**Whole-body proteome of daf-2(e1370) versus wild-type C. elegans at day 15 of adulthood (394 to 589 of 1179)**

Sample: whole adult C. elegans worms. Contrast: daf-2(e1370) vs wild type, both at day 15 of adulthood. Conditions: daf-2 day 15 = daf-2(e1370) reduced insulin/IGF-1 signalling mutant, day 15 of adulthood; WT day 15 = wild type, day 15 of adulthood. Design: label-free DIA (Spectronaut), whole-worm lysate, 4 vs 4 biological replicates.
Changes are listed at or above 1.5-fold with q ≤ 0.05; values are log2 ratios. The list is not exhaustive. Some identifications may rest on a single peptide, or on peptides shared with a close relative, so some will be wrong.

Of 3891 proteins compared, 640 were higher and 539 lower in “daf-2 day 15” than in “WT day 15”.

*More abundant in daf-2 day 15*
  ttr-25 – TransThyretin-Related family domain [+1.5, 4/4 agree]
  lbp-6 – Fatty acid-binding protein homolog 6 [+1.5, 4/4 agree]
  CELE_Y44A6D.2 – Antitoxin [+1.5, 4/4 agree]
  CELE_E04F6.8 – Cuticle protein [+1.5, 4/4 agree]
  CELE_F39H12.3 – RIIa domain-containing protein [+1.5, 4/4 agree]
  hrg-7 – Aspartic protease 10 [+1.5, 4/4 agree]
  ttc-36 – Tetratricopeptide repeat protein 36 [+1.5, 4/4 agree]
  gpa-12 – Guanine nucleotide-binding protein alpha-12 subunit [+1.5, 4/4 agree]
  rps-28 – Small ribosomal subunit protein eS28 [+1.5, 4/4 agree]
  C52B9.4 – GOST seven transmembrane domain-containing protein [+1.5, 4/4 agree]
  T03F6.3 – Glucosamine-6-phosphate deaminase [+1.5, 4/4 agree]
  CELE_Y69H2.3 – Follistatin-like domain-containing protein [+1.5, 4/4 agree]
  dnj-23 – DNaJ domain (Prokaryotic heat shock protein) [+1.4, 4/4 agree]
  C32D5.8 – protein-disulfide reductase [+1.4, 4/4 agree]
  ndua-12 – Probable NADH dehydrogenase [ubiquinone] 1 alpha subcomplex subunit 12 [+1.4, 4/4 agree]
  CELE_K07C11.4 – Carboxylic ester hydrolase [+1.4, 4/4 agree]
  CELE_R06C1.4 – RRM domain-containing protein [+1.4, 4/4 agree]
  CELE_F40G12.5 – T20D4.11-like domain-containing protein [+1.4, 4/4 agree]
  ncap-1 – NeCAP (NECAP) endocytosis associated protein homolog [+1.4, 4/4 agree]
  CELE_ZK899.2 – Acyltransferase 3 domain-containing protein [+1.4, 4/4 agree]
  pyk-2 – Pyruvate kinase [+1.4, 4/4 agree]
  C14C6.2 – ShKT domain-containing protein [+1.4, 4/4 agree]
  acdh-1 – Acyl CoA DeHydrogenase [+1.4, 4/4 agree]
  CELE_T21D12.12 – BPTI/Kunitz inhibitor domain-containing protein [+1.4, 4/4 agree]
  cysl-1 – Cysteine synthase 1 [+1.4, 4/4 agree]
  tag-196 – Cathepsin F [+1.4, 4/4 agree]
  thn-2 – THaumatiN family [+1.4, 4/4 agree]
  smo-1 – Small ubiquitin-related modifier [+1.4, 4/4 agree]
  CELE_Y105C5B.5 – DUF4440 domain-containing protein [+1.4, 4/4 agree]
  cuc-1 – CU (Copper) Chaperonin [+1.4, 4/4 agree]
  C13B7.6 – Uncharacterized protein [+1.4, 4/4 agree]
  bas-1 – Biogenic Amine Synthesis related [+1.4, 4/4 agree]
  cdh-4 – Cadherin-4 [+1.4, 4/4 agree]
  CELE_F47G3.4 – TIL domain-containing protein [+1.4, 4/4 agree]
  CELE_F45H10.3 – NADH dehydrogenase [ubiquinone] 1 alpha subcomplex subunit 7 [+1.4, 4/4 agree]
  nola-3 – Putative H/ACA ribonucleoprotein complex subunit 3 [+1.4, 4/4 agree]
  C17F4.7 – MD-2-related lipid-recognition domain-containing protein [+1.4, 4/4 agree]
  CELE_E04F6.9 – Periplasmic protein [+1.4, 4/4 agree]
  CELE_F57F5.1 – Peptidase C1A papain C-terminal domain-containing protein [+1.4, 4/4 agree]
  cdd-2 – Cytidine deaminase [+1.4, 4/4 agree]
  ctl-2 – Peroxisomal catalase 1 [+1.4, 4/4 agree]
  lbp-5 – Fatty acid-binding protein homolog 5 [+1.4, 4/4 agree]
  hex-1 – Beta-hexosaminidase A [+1.4, 4/4 agree]
  nlp-26 – Neuropeptide-Like Protein [+1.4, 4/4 agree]
  immt-2 – MICOS complex subunit MIC60-2 [+1.4, 3/3 agree]
  CELE_F21C10.10 – 3-hydroxyacyl-CoA dehydrogenase NAD binding domain-containing protein [+1.4, 4/4 agree]
  F32A5.4 – Uncharacterized protein F32A5.4 [+1.4, 4/4 agree]
  CELE_T22F3.3 – Alpha-1,4 glucan phosphorylase [+1.3, 4/4 agree]
  frm-4 – FERM domain (Protein4.1-ezrin-radixin-moesin) family [+1.3, 4/4 agree]
  mif-1 – MIF (Macrophage migration Inhibitory Factor) related [+1.3, 4/4 agree]
  asp-14 – ASpartyl Protease [+1.3, 4/4 agree]
  CELE_Y57E12AL.6 – Uncharacterized protein [+1.3, 4/4 agree]
  ncx-1 – Na/Ca eXchangers [+1.3, 4/4 agree]
  ssp-10 – Sperm-specific class P protein 10 [+1.3, 4/4 agree]
  hch-1 – Zinc metalloproteinase nas-34 [+1.3, 4/4 agree]
  msp-78 – Major sperm protein 78 [+1.3, 4/4 agree]
  unc-96 – CRE-UNC-96 protein [+1.3, 4/4 agree]
  CELE_Y67H2A.2 – Kelch domain-containing protein 10 [+1.3, 3/3 agree]
  CELE_F59B1.2 – Secreted protein [+1.3, 4/4 agree]
  asp-6 – Aspartic protease 6 [+1.3, 4/4 agree]
  CELE_F54D5.12 – D-2-hydroxyglutarate dehydrogenase, mitochondrial [+1.3, 4/4 agree]
  gst-39 – Glutathione S-Transferase [+1.3, 4/4 agree]
  tlk-1 – Tousled-Like Kinase [+1.3, 4/4 agree]
  lpd-5 – LiPid Depleted [+1.3, 4/4 agree]
  comt-3 – Catechol-O-MethylTransferase family [+1.3, 4/4 agree]
  ssp-16 – Sperm-specific class P protein 16 [+1.3, 4/4 agree]
  fbp-1 – Fructose-1,6-BiPhosphatase [+1.3, 4/4 agree]
  ard-1 – Alcohol/Ribitol Dehydrogenase family [+1.3, 4/4 agree]
  K02D10.1 – Putative NipSnap protein K02D10.1 [+1.3, 4/4 agree]
  CELE_Y73F8A.27 – 2Fe-2S ferredoxin-type domain-containing protein [+1.3, 4/4 agree]
  tth-1 – Thymosin beta [+1.3, 4/4 agree]
  ech-7 – Enoyl-CoA Hydratase [+1.2, 4/4 agree]
  syx-7 – t-SNARE coiled-coil homology domain-containing protein [+1.2, 4/4 agree]
  CELE_W01B11.6 – Thioredoxin domain-containing protein [+1.2, 3/3 agree]
  alh-12 – ALdehyde deHydrogenase [+1.2, 4/4 agree]
  lsm-3 – LSM Sm-like protein [+1.2, 4/4 agree]
  aldo-1 – Fructose-bisphosphate aldolase 1 [+1.2, 4/4 agree]
  hum-8 – Heavy chain, Unconventional Myosin [+1.2, 4/4 agree]
  tnt-3 – TropoNin T [+1.2, 4/4 agree]
  ttr-5 – Transthyretin-like protein 5 [+1.2, 4/4 agree]
  abtm-1 – ABC Transporter, Mitochondrial [+1.2, 4/4 agree]
  Y45F10C.4 – UPF0375 protein Y45F10C.4 [+1.2, 4/4 agree]
  CELE_T12D8.5 – Secreted protein [+1.2, 4/4 agree]
  tbca-1 – Tubulin-specific chaperone A [+1.2, 4/4 agree]
  ndub-2 – Probable NADH dehydrogenase [ubiquinone] 1 beta subcomplex subunit 2, mitochondrial [+1.2, 4/4 agree]
  CELE_F57H12.6 – DUF148 domain-containing protein [+1.2, 4/4 agree]
  asp-13 – ASpartyl Protease [+1.2, 4/4 agree]
  nos-3 – NanOS related [+1.2, 4/4 agree]
  mrps-14 – Small ribosomal subunit protein uS14m [+1.2, 4/4 agree]
  CELE_Y40B1A.3 – WW domain-containing protein [+1.2, 4/4 agree]
  ugt-46 – Putative UDP-glucuronosyltransferase ugt-46 [+1.2, 4/4 agree]
  C34H4.1 – Amine oxidase [+1.2, 4/4 agree]
  swsn-3 – SWI/SNF nucleosome remodeling complex component [+1.2, 4/4 agree]
  ttr-35 – TransThyretin-Related family domain [+1.2, 4/4 agree]
  lys-4 – LYSozyme [+1.2, 4/4 agree]
  lec-9 – Galectin [+1.2, 4/4 agree]
  B0393.9 – Insulin/EGF-Receptor L Domain protein [+1.2, 4/4 agree]
  mbf-1 – MBF (Multiprotein bridging factor) transcriptional coactivator [+1.2, 4/4 agree]

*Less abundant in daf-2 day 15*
  let-711 – CCR4-NOT transcription complex subunit let-711 [-1.4, 4/4 agree]
  nucl-1 – Nucleolin homolog 1 [-1.4, 4/4 agree]
  Y39B6A.33 – Ribosome biogenesis protein NOP53 [-1.4, 4/4 agree]
  npp-9 – Nuclear Pore complex Protein [-1.4, 4/4 agree]
  CELE_Y51H4A.15 – Pre-rRNA-processing protein TSR2 homolog [-1.4, 4/4 agree]
  nog-1 – Nucleolar GTP-binding protein 1 [-1.4, 4/4 agree]
  cif-1 – COP9/Signalosome and eIF3 complex-shared subunit 1 [-1.4, 4/4 agree]
  hpo-29 – N-alpha-acetyltransferase 16, NatA auxiliary subunit [-1.4, 4/4 agree]
  cht-3 – Chitinase-like protein C25A8.4 [-1.4, 4/4 agree]
  rpb-11 – Probable DNA-directed RNA polymerase II subunit RPB11 [-1.4, 4/4 agree]
  F55F8.3 – Periodic tryptophan protein 2 homolog [-1.4, 3/3 agree]
  C01B10.8 – Methyltransferase domain-containing protein [-1.4, 4/4 agree]
  nol-56 – Nucleolar protein 56 [-1.4, 4/4 agree]
  B0207.6 – GPN-loop GTPase 2 [-1.4, 4/4 agree]
  lgc-32 – Ligand-Gated ion Channel [-1.4, 3/3 agree]
  lys-2 – Lysozyme-like protein 2 [-1.4, 4/4 agree]
  drr-1 – Dietary Restriction Response (WT but not eat-2 lifespan increased) [-1.4, 4/4 agree]
  ent-2 – Equilibrative Nucleoside Transporter [-1.4, 4/4 agree]
  xpo-2 – EXPOrtin (Nuclear export receptor) [-1.4, 4/4 agree]
  aat-9 – Amino Acid Transporter [-1.3, 4/4 agree]
  cpg-2 – Chondroitin proteoglycan-2 [-1.3, 4/4 agree]
  smg-4 – Suppressor with Morphological effect on Genitalia [-1.3, 4/4 agree]
  skr-7 – Skp1-related protein [-1.3, 4/4 agree]
  riok-3 – Serine/threonine-protein kinase RIO3 [-1.3, 3/3 agree]
  CELE_T07F10.1 – Aminopeptidase [-1.3, 4/4 agree]
  C03A3.2 – Transmembrane protein 104 homolog [-1.3, 2/2 agree]
  wdr-4 – tRNA (guanine-N(7)-)-methyltransferase non-catalytic subunit [-1.3, 4/4 agree]
  flad-1 – Probable FAD synthase [-1.3, 4/4 agree]
  rfc-2 – RFC (DNA replication factor) family [-1.3, 4/4 agree]
  C02G6.1 – Uncharacterized protein [-1.3, 4/4 agree]
  rpa-1 – Probable replication factor A 73 kDa subunit [-1.3, 4/4 agree]
  T19C3.5 – Uncharacterized protein T19C3.5 [-1.3, 4/4 agree]
  har-1 – Hemiasterlin resistant protein 1 [-1.3, 4/4 agree]
  msp-3 – Major sperm protein 3 [-1.3, 4/4 agree]
  him-1 – Structural maintenance of chromosomes protein 1 [-1.3, 4/4 agree]
  K02F3.2 – Probable calcium-binding mitochondrial carrier K02F3.2 [-1.3, 4/4 agree]
  C18E9.5 – Conserved domain protein [-1.3, 4/4 agree]
  ama-1 – DNA-directed RNA polymerase II subunit RPB1 [-1.3, 4/4 agree]
  mppb-1 – Mitochondrial-processing peptidase subunit beta [-1.3, 4/4 agree]
  glt-3 – Putative sodium-dependent excitatory amino acid transporter glt-3 [-1.3, 3/3 agree]
  CELE_F53F4.11 – Ribosomal L1 domain-containing protein [-1.3, 4/4 agree]
  pno-1 – RNA-binding protein pno-1 [-1.3, 4/4 agree]
  CELE_ZK858.7 – tRNA (adenine(58)-N(1))-methyltransferase non-catalytic subunit TRM6 [-1.3, 4/4 agree]
  gss-1 – Glutathione synthetase [-1.3, 4/4 agree]
  spt-16 – FACT complex subunit spt-16 [-1.2, 4/4 agree]
  npp-1 – Nuclear Pore complex Protein [-1.2, 4/4 agree]
  CELE_Y38E10A.22 – Armadillo-type protein [-1.2, 4/4 agree]
  vha-20 – Vacuolar H ATPase [-1.2, 4/4 agree]
  abcf-3 – ABC transporter, class F [-1.2, 4/4 agree]
  CELE_T02H6.1 – WD_REPEATS_REGION domain-containing protein [-1.2, 4/4 agree]
  eif-3.E – Eukaryotic translation initiation factor 3 subunit E [-1.2, 4/4 agree]
  spds-1 – SPermiDine Synthase [-1.2, 4/4 agree]
  abhd-11.2 – ABHydrolase Domain containing homolog [-1.2, 4/4 agree]
  rsl-24D1 – Probable ribosome biogenesis protein RLP24 [-1.2, 4/4 agree]
  C18A3.3 – Probable rRNA-processing protein EBP2 homolog [-1.2, 4/4 agree]
  uso-1 – USO1 (Yeast transport protein) homolog [-1.2, 4/4 agree]
  elo-2 – Long chain fatty acid elongase 2 [-1.2, 4/4 agree]
  natb-1 – N-terminal AceTyltransferase B (NatB) complex, catalytic subunit, homolog [-1.2, 4/4 agree]
  nol-5 – NucleOLar protein [-1.2, 4/4 agree]
  CELE_E04F6.4 – PLD phosphodiesterase domain-containing protein [-1.2, 4/4 agree]
  eef-1A.1 – Elongation factor 1-alpha [-1.2, 4/4 agree]
  lpd-7 – Pescadillo homolog [-1.2, 4/4 agree]
  CELE_Y62H9A.5 – Conserved secreted protein [-1.2, 4/4 agree]
  mev-1 – Succinate dehydrogenase cytochrome b560 subunit, mitochondrial [-1.2, 4/4 agree]
  phat-4 – PHAryngeal gland Toxin-related [-1.2, 4/4 agree]
  C01B4.6 – Aldose 1-epimerase [-1.2, 4/4 agree]
  top-2 – DNA topoisomerase 2 top-2 [-1.2, 4/4 agree]
  CELE_Y71G10AL.1 – RRM domain-containing protein [-1.2, 4/4 agree]
  col-140 – COLlagen [-1.2, 4/4 agree]
  cdc-42 – Cell division control protein 42 homolog [-1.2, 4/4 agree]
  C36C5.12 – UPF0376 protein C36C5.12 [-1.2, 4/4 agree]
  CELE_F28C6.8 – Phosphatidylglycerophosphatase and protein-tyrosine phosphatase 1 [-1.2, 4/4 agree]
  mcm-2 – DNA helicase [-1.2, 4/4 agree]
  nhx-2 – Na(+)/H(+) exchanger protein 2 [-1.2, 4/4 agree]
  scc-3 – Cohesin subunit scc-3 [-1.2, 3/3 agree]
  dhs-18 – DeHydrogenases, Short chain [-1.2, 4/4 agree]
  npp-5 – Nuclear pore complex protein 5 [-1.2, 4/4 agree]
  gfi-1 – GEI-4 (Four) Interacting protein [-1.2, 4/4 agree]
  CELE_W01D2.1 – Ribosomal protein L37 [-1.2, 4/4 agree]
  nmt-1 – Probable glycylpeptide N-tetradecanoyltransferase [-1.1, 4/4 agree]
  hecd-1 – E3 ubiquitin-protein ligase hecd-1 [-1.1, 4/4 agree]
  vha-14 – V-type proton ATPase subunit D [-1.1, 4/4 agree]
  CELE_F54D7.2 – EthanolaminePhosphoTransferase 1 homolog [-1.1, 4/4 agree]
  CELE_Y53C12B.1 – U3 small nucleolar RNA-associated protein 13 C-terminal domain-containing protein [-1.1, 3/3 agree]
  puf-12 – Pumilio domain-containing protein 12 [-1.1, 4/4 agree]
  nrf-5 – Nose resistant to fluoxetine protein 5 [-1.1, 4/4 agree]
  lys-7 – Lysozyme-like protein 7 [-1.1, 4/4 agree]
  CELE_T19D12.4 – VWFA domain-containing protein [-1.1, 4/4 agree]
  txl-1 – ThioredoXin-Like [-1.1, 4/4 agree]
  ugt-26 – UDP-glucuronosyltransferase [-1.1, 4/4 agree]
  der-2 – Derlin-2 [-1.1, 2/2 agree]
  cls-2 – Protein CLASP-2 [-1.1, 4/4 agree]
  ZK512.2 – Probable ATP-dependent RNA helicase DDX55 homolog [-1.1, 4/4 agree]
  pigv-1 – GPI mannosyltransferase pigv-1 [-1.1, 3/3 agree]
  rpl-6 – Large ribosomal subunit protein eL6 [-1.1, 4/4 agree]
  CELE_F41G3.6 – DUF2013 domain-containing protein [-1.1, 4/4 agree]
  CELE_Y48G8AL.5 – tRNA (cytosine(34)-C(5))-methyltransferase [-1.1, 4/4 agree]
  kars-1 – Lysine--tRNA ligase [-1.1, 4/4 agree]